## MTPN, Myotrophin, Gallus gallus

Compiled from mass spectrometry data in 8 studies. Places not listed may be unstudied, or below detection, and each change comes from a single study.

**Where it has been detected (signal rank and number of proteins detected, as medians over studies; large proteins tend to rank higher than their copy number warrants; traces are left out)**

• embryonic fibroblasts | rank 420 of 2300 (1 study)
• midbrain | rank 700 of 5800 (1 study)
• brain | rank 930 of 6300 (1 study)
• liver | rank 1300 of 5300 (1 study)
• DT40 cells | rank 1500 of 5100 (2 studies, 1100 to 1800)
• DF-1 cells (Gallus gallus with Infectious bursal disease virus) | rank 1300 of 2900 (1 study)
• DF-1 cells | rank 1600 of 2800 (1 study)
• bursa of Fabricius (Gallus gallus with Reticuloendotheliosis virus) | rank 2500 of 5600 (1 study)